**GITR ligand-receptor signalling complex purified from pre-activated mouse T cells, compared with control pull-downs**

GITR is a co-stimulatory receptor of the TNF receptor superfamily on T cells. Mouse T cells were pre-activated with PMA and ionomycin for three days and then briefly stimulated with a recombinant GITR ligand carrying FLAG and Strep tags. The ligand-receptor complex was then isolated by sequential FLAG and Strep-Tactin purification. In the control pull-downs, cells were either left unstimulated or the ligand was added only after lysis, which reveals proteins that bind non-specifically.

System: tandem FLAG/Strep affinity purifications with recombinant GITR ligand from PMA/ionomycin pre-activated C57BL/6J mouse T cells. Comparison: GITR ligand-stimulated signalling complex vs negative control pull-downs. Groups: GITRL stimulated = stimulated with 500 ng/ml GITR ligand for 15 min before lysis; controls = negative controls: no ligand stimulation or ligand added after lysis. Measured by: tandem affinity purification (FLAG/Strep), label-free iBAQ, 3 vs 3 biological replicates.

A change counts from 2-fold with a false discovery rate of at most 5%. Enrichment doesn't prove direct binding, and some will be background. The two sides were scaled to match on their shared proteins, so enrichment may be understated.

Of 190 proteins compared, 5 were enriched.

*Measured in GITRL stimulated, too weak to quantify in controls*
gene	replicates_detected
Tnip1	3/3
Tnfaip3	3/3
Traf2	3/3
Rnf31	3/3
Rbck1	3/3

Proteins recovered only with the stimulated receptor include the ubiquitin machinery typical of TNF-receptor signalling complexes: the adaptor TRAF2, the linear ubiquitin assembly complex subunits HOIP (Rnf31) and HOIL-1 (Rbck1), the deubiquitinase A20 (Tnfaip3), and its partner ABIN1 (Tnip1), which binds ubiquitin chains. Because this is an affinity purification, the list reflects what is recruited to the receptor and not what is abundant in T cells.